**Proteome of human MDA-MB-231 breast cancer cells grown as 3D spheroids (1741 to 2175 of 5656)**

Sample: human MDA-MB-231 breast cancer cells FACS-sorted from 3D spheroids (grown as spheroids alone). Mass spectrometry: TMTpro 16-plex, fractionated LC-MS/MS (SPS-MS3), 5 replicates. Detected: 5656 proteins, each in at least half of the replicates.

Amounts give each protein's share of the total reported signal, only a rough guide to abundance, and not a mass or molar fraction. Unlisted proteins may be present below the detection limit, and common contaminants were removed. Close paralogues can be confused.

rank	gene name	protein id	description	share (ppm)
1741	MTOR	P42345	Serine/threonine-protein kinase mTOR	120
1742	NHLRC2	Q8NBF2	NHL repeat-containing protein 2	120
1743	ARL8B	Q9NVJ2	ADP-ribosylation factor-like protein 8B	120
1744	SNX9	Q9Y5X1	Sorting nexin-9	120
1745	PMVK	Q15126	Phosphomevalonate kinase	120
1746	RBM8A	Q9Y5S9	RNA-binding protein 8A	120
1747	BANF1	O75531	Barrier-to-autointegration factor	120
1748	RTL8C	A6ZKI3	Retrotransposon Gag-like protein 8C	120
1749	NOL11	Q9H8H0	Nucleolar protein 11	120
1750	BPHL	Q86WA6	Serine hydrolase BPHL	120
1751	SCYL2	Q6P3W7	SCY1-like protein 2	120
1752	PIH1D1	Q9NWS0	PIH1 domain-containing protein 1	120
1753	PRPF38B	Q5VTL8	Pre-mRNA-splicing factor 38B	120
1754	ATP5F1C	P36542	ATP synthase F(1) complex subunit gamma, mitochondrial	120
1755	RAB1B	Q9H0U4	Ras-related protein Rab-1B	120
1756	SUGP2	Q8IX01	SURP and G-patch domain-containing protein 2	120
1757	MAPKAPK2	P49137	MAP kinase-activated protein kinase 2	120
1758	NUB1	Q9Y5A7	NEDD8 ultimate buster 1	120
1759	AP2S1	P53680	AP-2 complex subunit sigma	120
1760	URI1	O94763	Unconventional prefoldin RPB5 interactor 1	120
1761	ASCC3	Q8N3C0	Activating signal cointegrator 1 complex subunit 3	120
1762	RBM27	Q9P2N5	RNA-binding protein 27	120
1763	RPS5	P46782	Small ribosomal subunit protein uS7	120
1764	PRPSAP1	Q14558	Phosphoribosyl pyrophosphate synthase-associated protein 1	120
1765	GALNT7	Q86SF2	N-acetylgalactosaminyltransferase 7	120
1766	EML2	O95834	Echinoderm microtubule-associated protein-like 2	120
1767	PIK3R2	O00459	Phosphatidylinositol 3-kinase regulatory subunit beta	120
1768	IRF3	Q14653	Interferon regulatory factor 3	120
1769	PDCD6	O75340	Programmed cell death protein 6	120
1770	NUTF2	P61970	Nuclear transport factor 2	120
1771	GAR1	Q9NY12	H/ACA ribonucleoprotein complex subunit 1	120
1772	ANP32E	Q9BTT0	Acidic leucine-rich nuclear phosphoprotein 32 family member E	120
1773	RABL6	Q3YEC7	Rab-like protein 6	120
1774	NDUFA10	O95299	NADH dehydrogenase [ubiquinone] 1 alpha subcomplex subunit 10, mitochondrial	120
1775	MTCL1	Q9Y4B5	Microtubule cross-linking factor 1	120
1776	RBM26	Q5T8P6	RNA-binding protein 26	120
1777	NDC80	O14777	Kinetochore protein NDC80 homolog	120
1778	PPP2R2A	P63151	Serine/threonine-protein phosphatase 2A 55 kDa regulatory subunit B alpha isoform	120
1779	TMSB4X	P62328	Thymosin beta-4	120
1780	GALK1	P51570	Galactokinase	120
1781	WDR11	Q9BZH6	WD repeat-containing protein 11	120
1782	NDUFV3	P56181	NADH dehydrogenase [ubiquinone] flavoprotein 3, mitochondrial	120
1783	NOP16	Q9Y3C1	Nucleolar protein 16	120
1784	SNX27	Q96L92	Sorting nexin-27	120
1785	TRIP12	Q14669	E3 ubiquitin-protein ligase TRIP12	120
1786	PAWR	Q96IZ0	PRKC apoptosis WT1 regulator protein	120
1787	FLAD1	Q8NFF5	FAD synthase	120
1788	THUMPD1	Q9NXG2	THUMP domain-containing protein 1	120
1789	OSBPL3	Q9H4L5	Oxysterol-binding protein-related protein 3	120
1790	USP19	O94966	Ubiquitin carboxyl-terminal hydrolase 19	120
1791	ARPC5L	Q9BPX5	Actin-related protein 2/3 complex subunit 5-like protein	120
1792	NFS1	Q9Y697	Cysteine desulfurase	120
1793	MESD	Q14696	LRP chaperone MESD	120
1794	BCAS2	O75934	Pre-mRNA-splicing factor SPF27	120
1795	SRSF11	Q05519	Serine/arginine-rich splicing factor 11	120
1796	NAA35	Q5VZE5	N-alpha-acetyltransferase 35, NatC auxiliary subunit	120
1797	SEC24D	O94855	Protein transport protein Sec24D	120
1798	GET4	Q7L5D6	Golgi to ER traffic protein 4 homolog	120
1799	SF3B6	Q9Y3B4	Splicing factor 3B subunit 6	120
1800	ARFGAP2	Q8N6H7	ADP-ribosylation factor GTPase-activating protein 2	120
1801	BZW2	Q9Y6E2	eIF5-mimic protein 1	120
1802	PCYOX1	Q9UHG3	Prenylcysteine oxidase 1	120
1803	YEATS4	O95619	YEATS domain-containing protein 4	120
1804	ACSS2	Q9NR19	Acetyl-coenzyme A synthetase, cytoplasmic	120
1805	ARHGAP17	Q68EM7	Rho GTPase-activating protein 17	120
1806	SNRPC	P09234	U1 small nuclear ribonucleoprotein C	120
1807	TAF6	P49848	Transcription initiation factor TFIID subunit 6	120
1808	COG5	Q9UP83	Conserved oligomeric Golgi complex subunit 5	120
1809	OSGEP	Q9NPF4	tRNA N6-adenosine threonylcarbamoyltransferase	120
1810	THOC5	Q13769	THO complex subunit 5	120
1811	DPH5	Q9H2P9	Diphthine methyl ester synthase	120
1812	RNF2	Q99496	E3 ubiquitin-protein ligase RING2	120
1813	GTF3C4	Q9UKN8	General transcription factor 3C polypeptide 4	120
1814	IDH3B	O43837	Isocitrate dehydrogenase [NAD] subunit beta, mitochondrial	110
1815	ARMC6	Q6NXE6	Armadillo repeat-containing protein 6	110
1816	MMP15	P51511	Matrix metalloproteinase-15	110
1817	MPST	P25325	3-mercaptopyruvate sulfurtransferase	110
1818	PPP2R5E	Q16537	Serine/threonine-protein phosphatase 2A 56 kDa regulatory subunit epsilon isoform	110
1819	NOL6	Q9H6R4	Nucleolar protein 6	110
1820	TRAPPC4	Q9Y296	Trafficking protein particle complex subunit 4	110
1821	RIGI	O95786	Antiviral innate immune response receptor RIG-I	110
1822	KAT7	O95251	Histone acetyltransferase KAT7	110
1823	PGRMC2	O15173	Membrane-associated progesterone receptor component 2	110
1824	GUSB	P08236	Beta-glucuronidase	110
1825	MVD	P53602	Diphosphomevalonate decarboxylase	110
1826	ALDH16A1	Q8IZ83	Aldehyde dehydrogenase family 16 member A1	110
1827	PDCD10	Q9BUL8	Programmed cell death protein 10	110
1828	PARVA	Q9NVD7	Alpha-parvin	110
1829	SYTL2	A0A0U1RR07	Synaptotagmin-like protein 2	110
1830	PAK4	O96013	Serine/threonine-protein kinase PAK 4	110
1831	PTPRF	P10586	Receptor-type tyrosine-protein phosphatase F	110
1832	ITCH	Q96J02	E3 ubiquitin-protein ligase Itchy homolog	110
1833	PSMB8	P28062	Proteasome subunit beta type-8	110
1834	TFG	Q92734	Protein TFG	110
1835	POGLUT3	Q7Z4H8	Protein O-glucosyltransferase 3	110
1836	MPDZ	O75970	Multiple PDZ domain protein	110
1837	PRC1	O43663	Protein regulator of cytokinesis 1	110
1838	CHAF1B	Q13112	Chromatin assembly factor 1 subunit B	110
1839	MRPL19	P49406	Large ribosomal subunit protein bL19m	110
1840	FAM98B	Q52LJ0	Protein FAM98B	110
1841	DCAF7	P61962	DDB1- and CUL4-associated factor 7	110
1842	ENOPH1	Q9UHY7	Enolase-phosphatase E1	110
1843	MRPL11	Q9Y3B7	Large ribosomal subunit protein uL11m	110
1844	RAP1A	P62834	Ras-related protein Rap-1A	110
1845	SEPTIN10	Q9P0V9	Septin-10	110
1846	CFDP1	Q9UEE9	Craniofacial development protein 1	110
1847	ERCC6L	Q2NKX8	DNA excision repair protein ERCC-6-like	110
1848	PRAG1	Q86YV5	Inactive tyrosine-protein kinase PRAG1	110
1849	STAG2	Q8N3U4	Cohesin subunit SA-2	110
1850	WDR36	Q8NI36	WD repeat-containing protein 36	110
1851	ARIH2	O95376	E3 ubiquitin-protein ligase ARIH2	110
1852	MAPK1	P28482	Mitogen-activated protein kinase 1	110
1853	RBM15	Q96T37	RNA-binding protein 15	110
1854	VDAC2	P45880	Non-selective voltage-gated ion channel VDAC2	110
1855	NOL10	Q9BSC4	Nucleolar protein 10	110
1856	NOP58	Q9Y2X3	Nucleolar protein 58	110
1857	PPP1CB	P62140	Serine/threonine-protein phosphatase PP1-beta catalytic subunit	110
1858	PDE12	Q6L8Q7	2',5'-phosphodiesterase 12	110
1859	CIRBP	Q14011	Cold-inducible RNA-binding protein	110
1860	ASAP1	Q9ULH1	Arf-GAP with SH3 domain, ANK repeat and PH domain-containing protein 1	110
1861	TYMS	P04818	Thymidylate synthase	110
1862	STAMBP	O95630	STAM-binding protein	110
1863	SARNP	P82979	SAP domain-containing ribonucleoprotein	110
1864	APLP2	Q06481	Amyloid beta precursor like protein 2	110
1865	GNB2	P62879	Guanine nucleotide-binding protein G(I)/G(S)/G(T) subunit beta-2	110
1866	TOR1A	O14656	Torsin-1A	110
1867	MRPS27	Q92552	Small ribosomal subunit protein mS27	110
1868	HMBS	P08397	Porphobilinogen deaminase	110
1869	PHRF1	Q9P1Y6	PHD and RING finger domain-containing protein 1	110
1870	SORD	Q00796	Sorbitol dehydrogenase	110
1871	CLASP1	Q7Z460	CLIP-associating protein 1	110
1872	BIN3	Q9NQY0	Bridging integrator 3	110
1873	GSK3A	P49840	Glycogen synthase kinase-3 alpha	110
1874	KIF2C	Q99661	Kinesin-like protein KIF2C	110
1875	DENR	O43583	Density-regulated protein	110
1876	TBCE	Q15813	Tubulin-specific chaperone E	110
1877	TSR1	Q2NL82	Pre-rRNA-processing protein TSR1 homolog	110
1878	TTC9C	Q8N5M4	Tetratricopeptide repeat protein 9C	110
1879	PRRC1	Q96M27	Protein PRRC1	110
1880	UBE2C	O00762	Ubiquitin-conjugating enzyme E2 C	110
1881	ARAF	P10398	Serine/threonine-protein kinase A-Raf	110
1882	IST1	P53990	IST1 homolog	110
1883	SPAG7	O75391	Sperm-associated antigen 7	110
1884	ADGRF5	Q8IZF2	Adhesion G protein-coupled receptor F5	110
1885	ARPC1A	Q92747	Actin-related protein 2/3 complex subunit 1A	110
1886	WDR43	Q15061	WD repeat-containing protein 43	110
1887	NDUFV1	P49821	NADH dehydrogenase [ubiquinone] flavoprotein 1, mitochondrial	110
1888	STAT6	P42226	Signal transducer and activator of transcription 6	110
1889	NUDT3	O95989	Diphosphoinositol polyphosphate phosphohydrolase 1	110
1890	RSU1	Q15404	Ras suppressor protein 1	110
1891	CDC42BPA	Q5VT25	Serine/threonine-protein kinase MRCK alpha	110
1892	AP1G1	O43747	AP-1 complex subunit gamma-1	110
1893	RNF123	Q5XPI4	E3 ubiquitin-protein ligase RNF123	110
1894	SMAP	O00193	Small acidic protein	110
1895	RAB3GAP1	Q15042	Rab3 GTPase-activating protein catalytic subunit	110
1896	APPL1	Q9UKG1	DCC-interacting protein 13-alpha	110
1897	TNIK	Q9UKE5	TRAF2 and NCK-interacting protein kinase	110
1898	SDF2	Q99470	Stromal cell-derived factor 2	110
1899	CWC15	Q9P013	Spliceosome-associated protein CWC15 homolog	110
1900	PXN	P49023	Paxillin	110
1901	BIN1	O00499	Myc box-dependent-interacting protein 1	110
1902	GABARAPL1	Q9H0R8	Gamma-aminobutyric acid receptor-associated protein-like 1	110
1903	NUP37	Q8NFH4	Nucleoporin Nup37	110
1904	JMJD6	Q6NYC1	Bifunctional arginine demethylase and lysyl-hydroxylase JMJD6	110
1905	STRN3	Q13033	Striatin-3	110
1906	SLC25A3	Q00325	Solute carrier family 25 member 3	110
1907	SP100	P23497	Nuclear autoantigen Sp-100	110
1908	DBR1	Q9UK59	Lariat debranching enzyme	110
1909	UAP1L1	Q3KQV9	UDP-N-acetylhexosamine pyrophosphorylase-like protein 1	110
1910	BRD2	P25440	Bromodomain-containing protein 2	110
1911	SMARCE1	Q969G3	SWI/SNF-related matrix-associated actin-dependent regulator of chromatin subfamily E member 1	110
1912	SNF8	Q96H20	Vacuolar-sorting protein SNF8	110
1913	RCOR1	Q9UKL0	REST corepressor 1	110
1914	MORF4L1	Q9UBU8	Mortality factor 4-like protein 1	110
1915	SMARCD2	Q92925	SWI/SNF-related matrix-associated actin-dependent regulator of chromatin subfamily D member 2	110
1916	CYFIP2	Q96F07	Cytoplasmic FMR1-interacting protein 2	110
1917	REPS1	Q96D71	RalBP1-associated Eps domain-containing protein 1	110
1918	SIN3A	Q96ST3	Paired amphipathic helix protein Sin3a	110
1919	RBBP6	Q7Z6E9	E3 ubiquitin-protein ligase RBBP6	110
1920	RANBP9	Q96S59	Ran-binding protein 9	110
1921	AAAS	Q9NRG9	Aladin	110
1922	PDE4DIP	Q5VU43	Myomegalin	110
1923	NUP35	Q8NFH5	Nucleoporin NUP35	110
1924	RCN2	Q14257	Reticulocalbin-2	110
1925	QKI	Q96PU8	KH domain-containing RNA-binding protein QKI	110
1926	FMC1	Q96HJ9	Protein FMC1 homolog	110
1927	RAB4B	P61018	Ras-related protein Rab-4B	110
1928	XPOT	O43592	Exportin-T	110
1929	RIPOR1	Q6ZS17	Rho family-interacting cell polarization regulator 1	110
1930	DCPS	Q96C86	m7GpppX diphosphatase	110
1931	UNG	P13051	Uracil-DNA glycosylase	110
1932	NDUFS7	O75251	NADH dehydrogenase [ubiquinone] iron-sulfur protein 7, mitochondrial	110
1933	SMNDC1	O75940	Survival of motor neuron-related-splicing factor 30	110
1934	VAV2	P52735	Guanine nucleotide exchange factor VAV2	110
1935	MNAT1	P51948	CDK-activating kinase assembly factor MAT1	110
1936	TYMP	P19971	Thymidine phosphorylase	110
1937	NUP188	Q5SRE5	Nucleoporin NUP188	110
1938	TBCA	O75347	Tubulin-specific chaperone A	110
1939	PSMB2	P49721	Proteasome subunit beta type-2	110
1940	SQOR	Q9Y6N5	Sulfide:quinone oxidoreductase, mitochondrial	110
1941	MRPL45	Q9BRJ2	Large ribosomal subunit protein mL45	110
1942	FUCA2	Q9BTY2	Plasma alpha-L-fucosidase	110
1943	TMED9	Q9BVK6	Transmembrane emp24 domain-containing protein 9	110
1944	CAVIN2	O95810	Caveolae-associated protein 2	100
1945	RPA3	P35244	Replication protein A 14 kDa subunit	100
1946	NEMF	O60524	Ribosome quality control complex subunit NEMF	100
1947	EEIG1	Q5T9C2	Early estrogen-induced gene 1 protein	100
1948	RPL14	P50914	Large ribosomal subunit protein eL14	100
1949	HAUS3	Q68CZ6	HAUS augmin-like complex subunit 3	100
1950	UBE2H	P62256	Ubiquitin-conjugating enzyme E2 H	100
1951	FTO	Q9C0B1	Alpha-ketoglutarate-dependent dioxygenase FTO	100
1952	CREBBP	Q92793	CREB-binding protein	100
1953	ISOC1	Q96CN7	Isochorismatase domain-containing protein 1	100
1954	SNX4	O95219	Sorting nexin-4	100
1955	MADD	Q8WXG6	MAP kinase-activating death domain protein	100
1956	RPN1	P04843	Dolichyl-diphosphooligosaccharide--protein glycosyltransferase subunit 1	100
1957	GATAD2A	Q86YP4	Transcriptional repressor p66-alpha	100
1958	ZC3H15	Q8WU90	Zinc finger CCCH domain-containing protein 15	100
1959	OPLAH	O14841	5-oxoprolinase	100
1960	NOP14	P78316	Nucleolar protein 14	100
1961	OCRL	Q01968	Inositol polyphosphate 5-phosphatase OCRL	100
1962	ADI1	Q9BV57	Acireductone dioxygenase	100
1963	ANXA7	P20073	Annexin A7	100
1964	SMTN	P53814	Smoothelin	100
1965	CD2BP2	O95400	CD2 antigen cytoplasmic tail-binding protein 2	100
1966	MAD2L1	Q13257	Mitotic spindle assembly checkpoint protein MAD2A	100
1967	XRN1	Q8IZH2	5'-3' exoribonuclease 1	100
1968	UBE4B	O95155	Ubiquitin conjugation factor E4 B	100
1969	SREK1	Q8WXA9	Splicing regulatory glutamine/lysine-rich protein 1	100
1970	IPO4	Q8TEX9	Importin-4	100
1971	SNTB2	Q13425	Beta-2-syntrophin	100
1972	MRPL13	Q9BYD1	Large ribosomal subunit protein uL13m	100
1973	OXR1	Q8N573	Oxidation resistance protein 1	100
1974	PSMD9	O00233	26S proteasome non-ATPase regulatory subunit 9	100
1975	ASAH1	Q13510	Acid ceramidase	100
1976	RAC2	P15153	Ras-related C3 botulinum toxin substrate 2	100
1977	OGFOD1	Q8N543	Prolyl 3-hydroxylase OGFOD1	100
1978	STK38	Q15208	Serine/threonine-protein kinase 38	100
1979	CDK5	Q00535	Cyclin-dependent kinase 5	100
1980	XIAP	P98170	E3 ubiquitin-protein ligase XIAP	100
1981	ECHDC1	Q9NTX5	Ethylmalonyl-CoA decarboxylase	100
1982	HS1BP3	Q53T59	HCLS1-binding protein 3	100
1983	RFC2	P35250	Replication factor C subunit 2	100
1984	DSG2	Q14126	Desmoglein-2	100
1985	MANBA	O00462	Beta-mannosidase	100
1986	CDCP1	Q9H5V8	CUB domain-containing protein 1	100
1987	RIN1	Q13671	Ras and Rab interactor 1	100
1988	DIS3	Q9Y2L1	Exosome complex exonuclease RRP44	100
1989	PACSIN3	Q9UKS6	Protein kinase C and casein kinase substrate in neurons protein 3	100
1990	THOC2	Q8NI27	THO complex subunit 2	100
1991	EPM2AIP1	Q7L775	EPM2A-interacting protein 1	100
1992	PURB	Q96QR8	Transcriptional regulator protein Pur-beta	100
1993	MRPL39	Q9NYK5	Large ribosomal subunit protein mL39	100
1994	DHX29	Q7Z478	ATP-dependent RNA helicase DHX29	100
1995	TARDBP	Q13148	TAR DNA-binding protein 43	100
1996	OARD1	Q9Y530	ADP-ribose glycohydrolase OARD1	100
1997	SUCLA2	Q9P2R7	Succinate--CoA ligase [ADP-forming] subunit beta, mitochondrial	100
1998	NAA25	Q14CX7	N-alpha-acetyltransferase 25, NatB auxiliary subunit	100
1999	CCDC9	Q9Y3X0	Coiled-coil domain-containing protein 9	100
2000	TRIOBP	Q9H2D6	TRIO and F-actin-binding protein	100
2001	DCUN1D1	Q96GG9	DCN1-like protein 1	100
2002	EIF2B4	Q9UI10	Translation initiation factor eIF2B subunit delta	100
2003	PSMG2	Q969U7	Proteasome assembly chaperone 2	100
2004	LUC7L2	Q9Y383	Putative RNA-binding protein Luc7-like 2	100
2005	BTAF1	O14981	TATA-binding protein-associated factor 172	100
2006	CCNT1	O60563	Cyclin-T1	100
2007	AGRN	O00468	Agrin	100
2008	UBE3A	Q05086	Ubiquitin-protein ligase E3A	100
2009	SORBS2	O94875	Sorbin and SH3 domain-containing protein 2	100
2010	DCTN2	Q13561	Dynactin subunit 2	100
2011	GGA1	Q9UJY5	ADP-ribosylation factor-binding protein GGA1	100
2012	RBM7	Q9Y580	RNA-binding protein 7	100
2013	BABAM1	Q9NWV8	BRISC and BRCA1-A complex member 1	99
2014	ERLIN2	O94905	Erlin-2	99
2015	PALS1	Q8N3R9	Protein PALS1	99
2016	TOLLIP	Q9H0E2	Toll-interacting protein	99
2017	GRPEL1	Q9HAV7	GrpE protein homolog 1, mitochondrial	99
2018	ARL6IP5	O75915	PRA1 family protein 3	99
2019	HIP1	O00291	Huntingtin-interacting protein 1	99
2020	ZNF232	Q9UNY5	Zinc finger protein 232	99
2021	SEC24A	O95486	Protein transport protein Sec24A	99
2022	PTBP3	O95758	Polypyrimidine tract-binding protein 3	99
2023	L1CAM	P32004	Neural cell adhesion molecule L1	99
2024	FAM120B	Q96EK7	Constitutive coactivator of peroxisome proliferator-activated receptor gamma	99
2025	MYL9	P24844	Myosin regulatory light polypeptide 9	99
2026	CCDC12	Q8WUD4	Coiled-coil domain-containing protein 12	99
2027	PRKCD	Q05655	Protein kinase C delta type	99
2028	MAP2K3	P46734	Dual specificity mitogen-activated protein kinase kinase 3	99
2029	PITPNA	Q00169	Phosphatidylinositol transfer protein alpha isoform	98
2030	TRIM33	Q9UPN9	E3 ubiquitin-protein ligase TRIM33	98
2031	PPM1B	O75688	Protein phosphatase 1B	98
2032	DIDO1	Q9BTC0	Death-inducer obliterator 1	98
2033	MTR	Q99707	Methionine synthase	98
2034	TXNDC12	O95881	Thioredoxin domain-containing protein 12	98
2035	TBC1D22A	Q8WUA7	TBC1 domain family member 22A	98
2036	CBFB	Q13951	Core-binding factor subunit beta	98
2037	FMR1	Q06787	Fragile X messenger ribonucleoprotein 1	98
2038	CHMP4B	Q9H444	Charged multivesicular body protein 4b	98
2039	GYG1	P46976	Glycogenin-1	98
2040	FCHSD1	Q86WN1	F-BAR and double SH3 domains protein 1	98
2041	GRK2	P25098	Beta-adrenergic receptor kinase 1	98
2042	PPWD1	Q96BP3	Peptidylprolyl isomerase domain and WD repeat-containing protein 1	97
2043	PUM1	Q14671	Pumilio homolog 1	97
2044	UBXN7	O94888	UBX domain-containing protein 7	97
2045	DYNC1LI2	O43237	Cytoplasmic dynein 1 light intermediate chain 2	97
2046	ARPC3	O15145	Actin-related protein 2/3 complex subunit 3	97
2047	MOV10	Q9HCE1	Helicase MOV-10	97
2048	DSTN	P60981	Destrin	97
2049	RPIA	P49247	Ribose-5-phosphate isomerase	97
2050	DIAPH2	O60879	Protein diaphanous homolog 2	97
2051	KANK2	Q63ZY3	KN motif and ankyrin repeat domain-containing protein 2	97
2052	DNAJC10	Q8IXB1	DnaJ homolog subfamily C member 10	97
2053	RAB5A	P20339	Ras-related protein Rab-5A	97
2054	MANF	P55145	Mesencephalic astrocyte-derived neurotrophic factor	97
2055	PARD3	Q8TEW0	Partitioning defective 3 homolog	97
2056	ARFGEF1	Q9Y6D6	Brefeldin A-inhibited guanine nucleotide-exchange protein 1	97
2057	SKIC8	Q9GZS3	Superkiller complex protein 8	97
2058	CNOT3	O75175	CCR4-NOT transcription complex subunit 3	97
2059	SYTL4	Q96C24	Synaptotagmin-like protein 4	96
2060	NOMO2	Q5JPE7	BOS complex subunit NOMO2	96
2061	COG6	Q9Y2V7	Conserved oligomeric Golgi complex subunit 6	96
2062	TXNDC17	Q9BRA2	Thioredoxin domain-containing protein 17	96
2063	HEBP2	Q9Y5Z4	Heme-binding protein 2	96
2064	DHX38	Q92620	Pre-mRNA-splicing factor ATP-dependent RNA helicase PRP16	96
2065	AGO2	Q9UKV8	Protein argonaute-2	96
2066	NFIC	P08651	Nuclear factor 1 C-type	96
2067	PAPOLA	P51003	Poly(A) polymerase alpha	96
2068	CDK16	Q00536	Cyclin-dependent kinase 16	96
2069	CCNB1	P14635	G2/mitotic-specific cyclin-B1	96
2070	FMNL1	O95466	Formin-like protein 1	96
2071	EPB41L1	Q9H4G0	Band 4.1-like protein 1	96
2072	MPI	P34949	Mannose-6-phosphate isomerase	96
2073	HP1BP3	Q5SSJ5	Heterochromatin protein 1-binding protein 3	95
2074	SNX17	Q15036	Sorting nexin-17	95
2075	RABGGTA	Q92696	Geranylgeranyl transferase type-2 subunit alpha	95
2076	STAM2	O75886	Signal transducing adapter molecule 2	95
2077	PIN1	Q13526	Peptidyl-prolyl cis-trans isomerase NIMA-interacting 1	95
2078	GFPT2	O94808	Glutamine--fructose-6-phosphate aminotransferase [isomerizing] 2	95
2079	CHAMP1	Q96JM3	Chromosome alignment-maintaining phosphoprotein 1	95
2080	PALS2	Q9NZW5	Protein PALS2	95
2081	RNASEH2B	Q5TBB1	Ribonuclease H2 subunit B	95
2082	ZNF598	Q86UK7	E3 ubiquitin-protein ligase ZNF598	95
2083	MAPK3	P27361	Mitogen-activated protein kinase 3	95
2084	KRI1	Q8N9T8	Protein KRI1 homolog	95
2085	ZW10	O43264	Centromere/kinetochore protein zw10 homolog	95
2086	LIG3	P49916	DNA ligase 3	95
2087	KIF23	Q02241	Kinesin-like protein KIF23	95
2088	SMAD4	Q13485	Mothers against decapentaplegic homolog 4	94
2089	AKT2	P31751	RAC-beta serine/threonine-protein kinase	94
2090	GFM2	Q969S9	Ribosome-releasing factor 2, mitochondrial	94
2091	STXBP3	O00186	Syntaxin-binding protein 3	94
2092	DBT	P11182	Lipoamide acyltransferase component of branched-chain alpha-keto acid dehydrogenase complex, mitochondrial	94
2093	ATG3	Q9NT62	Ubiquitin-like-conjugating enzyme ATG3	94
2094	GSR	P00390	Glutathione reductase, mitochondrial	94
2095	KDM5C	P41229	Lysine-specific demethylase 5C	94
2096	PUS1	Q9Y606	Pseudouridylate synthase 1 homolog	94
2097	RPS29	P62273	Small ribosomal subunit protein uS14	94
2098	UBA3	Q8TBC4	NEDD8-activating enzyme E1 catalytic subunit	94
2099	CARMIL1	Q5VZK9	F-actin-uncapping protein LRRC16A	94
2100	VPS4A	Q9UN37	Vacuolar protein sorting-associated protein 4A	94
2101	FAU	P62861	Ubiquitin-like FUBI-ribosomal protein eS30 fusion protein	94
2102	SHROOM3	Q8TF72	Protein Shroom3	94
2103	ITPRID2	P28290	Protein ITPRID2	93
2104	MTMR6	Q9Y217	Phosphatidylinositol-3,5-bisphosphate 3-phosphatase MTMR6	93
2105	CTNNB1	P35222	Catenin beta-1	93
2106	ERP44	Q9BS26	Endoplasmic reticulum resident protein 44	93
2107	IKBIP	Q70UQ0	Inhibitor of nuclear factor kappa-B kinase-interacting protein	93
2108	ME3	Q16798	NADP-dependent malic enzyme, mitochondrial	93
2109	MRPL43	Q8N983	Large ribosomal subunit protein mL43	93
2110	CTNNA2	P26232	Catenin alpha-2	93
2111	NELFCD	Q8IXH7	Negative elongation factor C/D	93
2112	GSTT2	P0CG29	Glutathione S-transferase theta-2	93
2113	NELFA	Q9H3P2	Negative elongation factor A	93
2114	TPD52	P55327	Tumor protein D52	93
2115	LANCL1	O43813	Glutathione S-transferase LANCL1	93
2116	CALCOCO1	Q9P1Z2	Calcium-binding and coiled-coil domain-containing protein 1	93
2117	PPP4R1	Q8TF05	Serine/threonine-protein phosphatase 4 regulatory subunit 1	93
2118	WDR45	Q9Y484	WD repeat domain phosphoinositide-interacting protein 4	92
2119	EMC2	Q15006	ER membrane protein complex subunit 2	92
2120	KPNA1	P52294	Importin subunit alpha-5	92
2121	ITGA5	P08648	Integrin alpha-5	92
2122	PRKAG1	P54619	5'-AMP-activated protein kinase subunit gamma-1	92
2123	DOCK9	Q9BZ29	Dedicator of cytokinesis protein 9	92
2124	MRPL24	Q96A35	Large ribosomal subunit protein uL24m	92
2125	USP24	Q9UPU5	Ubiquitin carboxyl-terminal hydrolase 24	92
2126	ANKZF1	Q9H8Y5	tRNA endonuclease ANKZF1	92
2127	RPS27	P42677	Small ribosomal subunit protein eS27	92
2128	IQSEC2	Q5JU85	IQ motif and SEC7 domain-containing protein 2	92
2129	TACC1	O75410	Transforming acidic coiled-coil-containing protein 1	92
2130	UTP20	O75691	Small subunit processome component 20 homolog	92
2131	PANK4	Q9NVE7	4'-phosphopantetheine phosphatase	92
2132	RING1	Q06587	E3 ubiquitin-protein ligase RING1	91
2133	SMG8	Q8ND04	Nonsense-mediated mRNA decay factor SMG8	91
2134	AHCYL1	O43865	S-adenosylhomocysteine hydrolase-like protein 1	91
2135	LTV1	Q96GA3	Protein LTV1 homolog	91
2136	GOLGA1	Q92805	Golgin subfamily A member 1	91
2137	PSMB9	P28065	Proteasome subunit beta type-9	91
2138	GYS1	P13807	Glycogen [starch] synthase, muscle	91
2139	TBK1	Q9UHD2	Serine/threonine-protein kinase TBK1	91
2140	TPD52L1	Q16890	Tumor protein D53	91
2141	VPS26B	Q4G0F5	Vacuolar protein sorting-associated protein 26B	91
2142	TMED8	Q6PL24	Protein TMED8	91
2143	RBBP5	Q15291	Retinoblastoma-binding protein 5	91
2144	NDRG3	Q9UGV2	Protein NDRG3	91
2145	DNAJA3	Q96EY1	DnaJ homolog subfamily A member 3, mitochondrial	91
2146	ELOB	Q15370	Elongin-B	91
2147	GAK	O14976	Cyclin-G-associated kinase	90
2148	COL12A1	Q99715	Collagen alpha-1(XII) chain	90
2149	UBE2M	P61081	NEDD8-conjugating enzyme Ubc12	90
2150	PQBP1	O60828	Polyglutamine-binding protein 1	90
2151	ARID4B	Q4LE39	AT-rich interactive domain-containing protein 4B	90
2152	CIC	Q96RK0	Protein capicua homolog	90
2153	WDR77	Q9BQA1	Methylosome protein WDR77	90
2154	NNT	Q13423	NAD(P) transhydrogenase, mitochondrial	90
2155	PNO1	Q9NRX1	RNA-binding protein PNO1	90
2156	TACC3	Q9Y6A5	Transforming acidic coiled-coil-containing protein 3	90
2157	TRIP13	Q15645	Pachytene checkpoint protein 2 homolog	90
2158	CERT1	Q9Y5P4	Ceramide transfer protein	90
2159	RHPN2	Q8IUC4	Rhophilin-2	90
2160	TAX1BP1	Q86VP1	Tax1-binding protein 1	90
2161	MTMR2	Q13614	Phosphatidylinositol-3,5-bisphosphate 3-phosphatase MTMR2	90
2162	TRIM21	P19474	E3 ubiquitin-protein ligase TRIM21	90
2163	VAC14	Q08AM6	Protein VAC14 homolog	89
2164	IFT81	Q8WYA0	Intraflagellar transport protein 81 homolog	89
2165	PPP3CA	Q08209	Protein phosphatase 3 catalytic subunit alpha	89
2166	RAB2B	Q8WUD1	Ras-related protein Rab-2B	89
2167	SNRNP27	Q8WVK2	U4/U6.U5 small nuclear ribonucleoprotein 27 kDa protein	89
2168	CD44	P16070	CD44 antigen	89
2169	AAK1	A0A096LP25	AP2-associated protein kinase 1	89
2170	PIP4K2B	P78356	Phosphatidylinositol 5-phosphate 4-kinase type-2 beta	89
2171	POLR1A	O95602	DNA-directed RNA polymerase I subunit RPA1	89
2172	PNKP	Q96T60	Bifunctional polynucleotide phosphatase/kinase	89
2173	ESD	P10768	S-formylglutathione hydrolase	89
2174	NDUFAF2	Q8N183	NADH dehydrogenase [ubiquinone] 1 alpha subcomplex assembly factor 2	89
2175	ACSL4	O60488	Long-chain-fatty-acid--CoA ligase 4	88